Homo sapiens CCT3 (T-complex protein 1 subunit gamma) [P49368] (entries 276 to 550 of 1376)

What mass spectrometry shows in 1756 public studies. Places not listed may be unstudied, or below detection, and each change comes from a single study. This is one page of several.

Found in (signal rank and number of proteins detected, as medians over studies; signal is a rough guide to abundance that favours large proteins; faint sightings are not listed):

* MEL202 R625G-DEG cells: #170 of 7900 (1 study)
* JeKo-1 cells: #140 of 5500 (1 study)
* PANC-1 cells: #120 of 3800 (10 studies, middle half 88 to 200)
* MDA-MB-231 cells: #130 of 4100 (40 studies, middle half 94 to 210)
* astrocytes: #120 of 4000 (3 studies, 83 to 230)
* CD4+CCR6+ T cells: #140 of 5000 (1 study)
* dermal microvascular endothelial cells: #160 of 6700 (2 studies, 150 to 170)
* RD cells (Homo sapiens with Enterovirus A71): #100 of 2600 (1 study)
* NUGC cells: #94 of 2200 (1 study)
* bronchial epithelial cells (Homo sapiens with Severe acute respiratory syndrome-related coronavirus): #150 of 5400 (1 study)
* MelJuSo cells: #140 of 5000 (2 studies, 120 to 160)
* Calu-3 cells (Homo sapiens with Severe acute respiratory syndrome coronavirus 2): #170 of 7400 (4 studies, 120 to 210)
* CCRF-CEM cells: #120 of 3600 (1 study)
* IMR-32 cells: #110 of 3200 (1 study)
* SU-DIPGXIII cells: #100 of 2600 (1 study)
* nasal epithelium ALI culture (Homo sapiens with Severe acute respiratory syndrome coronavirus 2): #130 of 4300 (1 study)
* fibroblasts (Homo sapiens with Murine respirovirus): #170 of 7300 (1 study)
* intestinal epithelial cell monolayers: #150 of 5500 (1 study)
* pancreatic duct-like organoids: #140 of 5200 (2 studies)
* NCI-H2030 cells: #150 of 5600 (2 studies, 53 to 250)
* Ishikawa cells: #150 of 5400 (2 studies, 110 to 180)
* retinal pigment epithelium: #170 of 7100 (1 study)
* MKN cells: #96 of 2200 (1 study)
* MRC-5 cells: #120 of 3500 (3 studies, 110 to 200)
* bronchial epithelial cells (Homo sapiens with Severe acute respiratory syndrome coronavirus 2): #150 of 5400 (1 study)
* D283 Med cells: #200 of 9600 (1 study)
* DU145 cells: #160 of 6200 (2 studies, 120 to 210)
* nasal epithelium ALI culture: #140 of 4300 (1 study)
* BT-20 cells: #160 of 6000 (2 studies, 130 to 190)
* A549 cells (Homo sapiens with Influenza B virus): #150 of 5300 (1 study)
* BT40 cells: #140 of 4600 (1 study)
* IGROV1 cells: #150 of 5200 (1 study)
* HLE-B3 cells: #140 of 4600 (1 study)
* prostate cancer organoids: #180 of 7100 (1 study)
* SUIT-2 cells: #100 of 2300 (2 studies)
* activated CD4+ T cells: #130 of 3400 (1 study)
* stem cell-derived cardiomyocyte aggregates: #140 of 4000 (1 study)
* C-28/I2 cells: #130 of 3800 (1 study)
* lentoid bodies: #200 of 8700 (1 study)
* AML cells: #170 of 6000 (3 studies, 26 to 600)
* H1688 cells: #100 of 2200 (1 study)
* SK-N-SH cells: #120 of 3300 (1 study)
* SK-N-SH cells (Homo sapiens with Japanese encephalitis virus): #120 of 3200 (1 study)
* ventricular zone: #110 of 2600 (1 study)
* patient-derived tumoroids: #180 of 6600 (1 study)
* BT-549 cells: #170 of 5900 (4 studies, 140 to 330)
* Patu-T cells: #120 of 2800 (1 study)
* HepG2 cells: #170 of 5700 (22 studies, middle half 95 to 210)
* VCaP cells: #170 of 6300 (2 studies, 150 to 200)
* cerebral organoids: #160 of 5400 (9 studies, middle half 100 to 220)
* SF188 cells: #120 of 2800 (1 study)
* Caki-2 cells: #100 of 2100 (2 studies, 90 to 110)
* trophoblast stem cells: #160 of 5200 (2 studies, 120 to 200)
* PNT1A cells: #160 of 5300 (1 study)
* OVCAR-8 cells: #170 of 6000 (3 studies, 120 to 260)
* aortic smooth muscle cells: #160 of 5300 (1 study)
* SK-N-SH cells (Homo sapiens with West Nile virus): #130 of 3200 (1 study)
* iPSC-derived neurons: #180 of 6800 (6 studies, 72 to 270)
* A431 cells: #180 of 6200 (4 studies, 110 to 190)
* A549 cells: #180 of 6200 (33 studies, middle half 130 to 230)
* iPSC-derived retinal pigment epithelium: #200 of 7600 (1 study)
* cancer cell lines: #190 of 6900 (2 studies, 68 to 310)
* pericytes: #180 of 6500 (1 study)
* MNT-1 cells: #170 of 5800 (2 studies, 110 to 230)
* mesenchymal stem cells: #160 of 4800 (4 studies, 150 to 350)
* HepAD38 cells: #150 of 4400 (1 study)
* UMRC-2 cells: #110 of 2400 (1 study)
* HPDE cells: #110 of 2500 (1 study)
* T-ALL cells: #160 of 4800 (2 studies, 79 to 240)
* ChiPS4 cells: #140 of 3900 (1 study)
* AGS cells: #170 of 5300 (3 studies, 140 to 180)
* BxPC-3 cells: #120 of 2800 (4 studies, 110 to 140)
* A549 cells (Homo sapiens with Human adenovirus C serotype 5): #170 of 5600 (1 study)
* BLM cells: #200 of 7700 (1 study)
* jejunal enteroids: #190 of 6700 (1 study)
* RPE1 cells: #130 of 3000 (6 studies, 75 to 230)
* A549 cells (Homo sapiens with Influenza A virus): #200 of 7100 (4 studies, 160 to 260)
* KM12 cells: #170 of 5500 (2 studies, 130 to 210)
* NCI-H1975 cells: #170 of 5500 (2 studies, 120 to 220)
* bronchial epithelial cells: #140 of 3600 (2 studies, 140 to 150)
* NCI-H23 cells: #170 of 5400 (2 studies, 120 to 230)
* BeWo b30 cells: #150 of 4000 (1 study)
* trophectoderm stem cells: #130 of 3000 (1 study)
* MV4-11 cells: #190 of 6300 (6 studies, 100 to 1300)
* T47D cells: #150 of 4300 (8 studies, middle half 140 to 190)
* AC16 cells: #190 of 6500 (2 studies, 150 to 230)
* A549-ACE2 cells (Homo sapiens with Severe acute respiratory syndrome-related coronavirus): #180 of 5700 (1 study)
* coronary artery smooth muscle cells: #150 of 4000 (1 study)
* iPS cells: #140 of 3400 (5 studies, 89 to 210)
* UT-7 cells: #180 of 5900 (1 study)
* A549 cells (Homo sapiens with Severe acute respiratory syndrome coronavirus 2): #150 of 4100 (4 studies, 99 to 250)
* HT-29 cells: #200 of 7100 (6 studies, 110 to 420)
* bone marrow leukemic blasts: #110 of 2200 (1 study)
* MUTZ-3 cells: #150 of 4200 (1 study)
* embryonic stem cells: #200 of 7100 (6 studies, 92 to 580)
* HFFF-TERT fibroblasts (Homo sapiens with Human betaherpesvirus 5): #200 of 7000 (2 studies, 88 to 310)
* MAST109 cells: #220 of 8700 (1 study)
* MCF10A cells: #140 of 3400 (11 studies, middle half 90 to 280)
* hippocampal graft (Homo sapiens with Mus musculus): #210 of 7600 (1 study)
* metastatic tumor: #110 of 2100 (1 study)
* meibomian gland carcinoma cells: #150 of 3800 (1 study)
* SUIT-2.028 cells: #100 of 1700 (1 study)
* A-498 cells: #180 of 5300 (2 studies, 160 to 200)
* HUVEC: #190 of 6000 (7 studies, 130 to 280)
* peripheral blood leukocytes: #160 of 4100 (1 study)
* HT-1080 cells: #170 of 5000 (5 studies, 54 to 230)
* SiHa cells: #93 of 1400 (1 study)
* naive T cells: #180 of 5400 (1 study)
* LOUCY cells: #150 of 3600 (1 study)
* neural stem cell spheroids: #130 of 2600 (1 study)
* MDA-MB-415 cells: #160 of 4000 (1 study)
* LNCaP AI cells: #200 of 6700 (1 study)
* LNCaP cells: #170 of 5000 (8 studies, middle half 130 to 220)
* melanoma: #210 of 7300 (3 studies, 150 to 540)
* HFF-1 cells (Homo sapiens with Human betaherpesvirus 5): #180 of 5100 (1 study)
* HSMM-C3 cells: #160 of 4100 (1 study)
* OVSAHO cells: #180 of 5000 (1 study)
* iPSC-derived endothelial cells: #210 of 6700 (1 study)
* pericytes (Homo sapiens with Human immunodeficiency virus 1 with Severe acute respiratory syndrome coronavirus 2): #200 of 6500 (1 study)
* MKN45 cells: #120 of 2400 (1 study)
* iPSC-derived podocytes: #150 of 3400 (1 study)
* CD34+ bone marrow cells: #160 of 4100 (1 study)
* fibroblasts: #190 of 5700 (6 studies, 160 to 210)
* SQ20B cells: #140 of 3200 (1 study)
* LPS141 cells: #210 of 6600 (1 study)
* SCaBER cells: #190 of 5400 (1 study)
* medulloblastoma: #220 of 7700 (2 studies, 140 to 310)
* cortical neurons: #120 of 2200 (1 study)
* ABC-1 cells: #150 of 3300 (1 study)
* BPH1 cells: #100 of 1600 (1 study)
* perirhinal cortex: #180 of 4900 (1 study)
* cancer-associated fibroblasts: #210 of 6700 (2 studies, 130 to 290)
* colorectal cancer organoids: #180 of 4600 (4 studies, 100 to 230)
* NT2 cells: #200 of 6100 (2 studies, 160 to 250)
* SK-MEL-2 cells: #210 of 6600 (1 study)
* differentiated neurons: #150 of 3200 (1 study)
* Mast97 cells: #240 of 8700 (1 study)
* myoblasts (Homo sapiens with Zika virus): #150 of 3300 (1 study)
* midbrain organoids: #170 of 4400 (2 studies, 100 to 250)
* CA1 region of hippocampus: #190 of 5300 (1 study)
* UPMD2 cells: #150 of 3200 (1 study)
* Calu-3 cells: #230 of 7400 (2 studies, 200 to 250)
* ovarian tumor: #230 of 7300 (3 studies, 220 to 390)
* triple-negative breast cancer cells: #130 of 2300 (1 study)
* low-grade serous ovarian carcinoma cell lines: #200 of 5500 (1 study)
* hematopoietic stem cells: #160 of 3500 (1 study)
* dental pulp stem cells: #180 of 4400 (1 study)
* HGEK-16 gingival keratinocytes (Homo sapiens with Aggregatibacter actinomycetemcomitans): #160 of 3300 (1 study)
* SK-N-BE(2)-C cells: #180 of 4700 (1 study)
* premotor cortex: #160 of 3700 (1 study)
* entorhinal cortex: #190 of 4800 (1 study)
* DKFZ-BT66 cells: #200 of 5700 (1 study)
* brain endothelial cells: #250 of 8500 (1 study)
* memory T cells: #200 of 5500 (1 study)
* chronic lymphocytic leukemia cells: #170 of 3800 (3 studies, 97 to 320)
* SK-MEL-147 cells: #240 of 8000 (1 study)
* ovarian carcinoma: #180 of 4400 (1 study)
* myoblasts: #140 of 2700 (2 studies, 120 to 160)
* KM12SM cells: #230 of 6700 (1 study)
* Huh7 cells (Homo sapiens with MERS coronavirus): #230 of 6900 (1 study)
* glioblastoma stem cells: #150 of 2900 (2 studies, 110 to 190)
* JHOC-5 cells: #230 of 6900 (2 studies, 160 to 300)
* hTERT RPE-1 cells: #230 of 7100 (3 studies, 98 to 250)
* HGEK-16 gingival keratinocytes (Homo sapiens with Aggregatibacter aphrophilus): #160 of 3300 (1 study)
* HD-MB03 cells: #180 of 4300 (2 studies, 110 to 250)
* BT-474 cells: #210 of 5800 (4 studies, 89 to 280)
* pericytes (Homo sapiens with Severe acute respiratory syndrome coronavirus 2): #230 of 6500 (1 study)
* NBL-S cells: #180 of 3900 (1 study)
* HPNE cells: #140 of 2600 (2 studies, 78 to 210)
* colon organoids: #160 of 3300 (3 studies, 110 to 180)
* CD3+ T cells: #160 of 3100 (1 study)
* N/TERT-1 keratinocytes: #230 of 6900 (1 study)
* JSQ-3 cells: #160 of 3300 (1 study)
* HFF-1 cells: #200 of 4700 (4 studies, 150 to 330)
* bone marrow stromal cells: #150 of 2800 (2 studies, 120 to 180)
* dentate gyrus: #200 of 4900 (1 study)
* WI-38 cells: #140 of 2500 (1 study)
* coronary artery endothelial cells: #180 of 3900 (4 studies, 80 to 240)
* HFE cells: #120 of 1700 (1 study)
* HPAF-II cells: #150 of 2700 (3 studies, 140 to 160)
* umbilical vein endothelial cells: #190 of 4100 (6 studies, 76 to 310)
* limbal epithelial stem cells: #190 of 4100 (1 study)
* H1792 cells: #160 of 2900 (1 study)
* HPAC cells: #140 of 2400 (3 studies, 87 to 190)
* sperm: #150 of 2600 (9 studies, middle half 120 to 180)
* Huh7 xenograft tumor (Homo sapiens with Mus musculus): #200 of 4400 (1 study)
* induced regulatory T cells: #180 of 3500 (1 study)
* iPSC-derived cardiomyocyte differentiation culture: #200 of 4400 (1 study)
* PL45 cells: #150 of 2500 (1 study)
* craniopharyngioma: #180 of 3600 (1 study)
* A2780 cells: #230 of 6100 (4 studies, 72 to 320)
* MCF7 and T47D cells: #260 of 7400 (1 study)
* double-positive cells: #230 of 5800 (1 study)
* SW1463 cells: #280 of 8600 (1 study)
* VM-Cub-1 cells: #150 of 2400 (1 study)
* H1944 cells: #160 of 2700 (1 study)
* iPSC-derived astrocytes: #250 of 6800 (4 studies, 200 to 260)
* aortic endothelial cells: #240 of 6100 (2 studies, 210 to 270)
* H460 cells: #210 of 4800 (2 studies, 60 to 360)
* MDA-MB-436 cells: #120 of 1600 (1 study)
* HFE145 cells: #150 of 2400 (1 study)
* hTERT-BJ-5ta fibroblasts: #150 of 2300 (1 study)
* neurons: #230 of 5800 (1 study)
* lung endothelial cells: #280 of 8500 (1 study)
* OSU-CLL cells: #89 of 840 (1 study)
* regulatory T cells: #170 of 3100 (1 study)
* KM12C cells: #260 of 6800 (1 study)
* kidney endothelial cells: #290 of 8500 (1 study)
* peripheral blood leukemia cells: #240 of 5600 (3 studies, 210 to 270)
* ML-2 cells: #240 of 5800 (1 study)
* pancreatic ductal adenocarcinoma cells: #120 of 1400 (1 study)
* pancreatic neuroendocrine neoplasm: #260 of 7000 (1 study)
* HFFF2 cells: #260 of 6700 (1 study)
* Hs 766T cells: #160 of 2400 (2 studies, 150 to 160)
* QH cells: #190 of 3500 (1 study)
* CD4+ T cells: #160 of 2700 (5 studies, 130 to 680)
* liver spheroids: #190 of 3700 (2 studies, 190 to 200)
* MM.1S cells: #240 of 5600 (8 studies, middle half 210 to 260)
* HCC38 cells: #99 of 960 (1 study)
* astrocytes (Homo sapiens with Severe acute respiratory syndrome coronavirus 2): #240 of 5600 (1 study)
* A375R cells: #240 of 5600 (1 study)
* hepatic stellate cells: #260 of 6400 (1 study)
* kidney tubules: #230 of 5000 (1 study)
* RH36 cells: #210 of 4300 (1 study)
* skin fibroblasts: #200 of 3900 (10 studies, middle half 150 to 260)
* tumor: #260 of 6200 (1 study)
* C3A cells: #190 of 3400 (1 study)
* NIH:OVCAR-3 cells: #230 of 4900 (1 study)
* keratinocytes: #210 of 4100 (6 studies, 100 to 390)
* AMO-1 cells: #210 of 3900 (2 studies, 110 to 310)
* ARPE-19 cells: #270 of 6600 (2 studies, 210 to 320)
* mobilized peripheral blood CD34+ cells: #300 of 8300 (1 study)
* podocytes: #170 of 2700 (2 studies, 160 to 190)
* liver endothelial cells: #300 of 8400 (1 study)
* cardiac endothelial cells: #300 of 8400 (1 study)
* patient-derived glioblastoma cells: #210 of 4100 (1 study)
* breast tumor: #190 of 3200 (9 studies, middle half 170 to 330)
* HGEK-16 gingival keratinocytes (Homo sapiens with Aggregatibacter aphrophilus with Aggregatibacter actinomycetemcomitans): #190 of 3300 (1 study)
* conventional CD4+ T cells: #180 of 3000 (1 study)
* peripheral blood mononuclear cells: #260 of 5900 (5 studies, 39 to 510)
* endothelial colony forming cells: #310 of 8300 (1 study)
* HEL cells: #250 of 5500 (1 study)
* 143B cells: #230 of 4500 (1 study)
* NCI-H660 cells: #330 of 9500 (1 study)
* blood outgrowth endothelial cells: #310 of 8300 (1 study)
* colon goblet cells: #280 of 6800 (1 study)
* Purkinje cells: #200 of 3400 (1 study)
* cartilage chondrocytes: #190 of 3100 (1 study)
* SW1710 cells: #170 of 2500 (1 study)
* endothelial cells: #180 of 2700 (2 studies, 86 to 270)
* RCC4 cells: #280 of 6300 (1 study)
* Hs 578T cells: #260 of 5600 (2 studies, 240 to 280)
* breast cell lines: #170 of 2300 (1 study)
* CD8+ CAR-T cells: #280 of 6400 (1 study)
* UPMM3 cells: #200 of 3200 (1 study)
* low-density neutrophils: #200 of 3200 (1 study)
* HCC1937 cells: #220 of 4100 (1 study)
* monocytes (Homo sapiens with Zika virus): #190 of 2800 (1 study)
* kidney tubulointerstitium: #290 of 6800 (1 study)
* olfactory neuroepithelial cells: #190 of 2900 (1 study)
* BJ fibroblasts: #180 of 2500 (1 study)
* HGEK-16 gingival keratinocytes: #200 of 3100 (1 study)
* UPMM2 cells: #190 of 3000 (1 study)
* CHME3 cells: #220 of 3800 (1 study)
* Hs68 cells: #120 of 1200 (1 study)
* iPSC-derived microglia: #280 of 6500 (3 studies, 210 to 380)
* MCF7 cells: #230 of 4200 (36 studies, middle half 150 to 290)
* colorectal tumor: #230 of 4000 (5 studies, 150 to 530)
* air-liquid interface bronchial epithelial cultures (Homo sapiens with Rhinovirus C): #160 of 1900 (1 study)
* HaCaT cells: #170 of 2300 (10 studies, middle half 130 to 220)
* medulloblastoma tumor: #330 of 8300 (1 study)
* imBMEP-A cells: #210 of 3500 (1 study)
* HMEC-1 cells: #210 of 3300 (1 study)
* lens: #110 of 880 (2 studies, 96 to 120)
* astrocytes (Homo sapiens with Human immunodeficiency virus 1 with Severe acute respiratory syndrome coronavirus 2): #270 of 5600 (1 study)